## Equus caballus Protein kinase C and casein kinase substrate in neurons 2 (PACSIN2)

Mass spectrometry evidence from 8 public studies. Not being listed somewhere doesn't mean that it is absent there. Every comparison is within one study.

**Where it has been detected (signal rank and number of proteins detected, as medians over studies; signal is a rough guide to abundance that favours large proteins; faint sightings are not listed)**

myofibroblasts  #390 of 3200 (1 study)
superficial digital flexor tendon  #540 of 4600 (1 study)
deep digital flexor tendon  #610 of 3900 (1 study)
common digital extensor tendon  #640 of 3800 (1 study)
articular cartilage  #630 of 3000 (1 study)
endometrium  #790 of 2000 (1 study)
yolk sac fluid  #460 of 660 (1 study)
right ventricle  #1500 of 4600 (1 study)
left ventricle  #1600 of 4500 (1 study)
left atrium  #1500 of 3100 (3 studies, 1300 to 1900)
right atrium  #1700 of 3900 (2 studies, 1400 to 2000)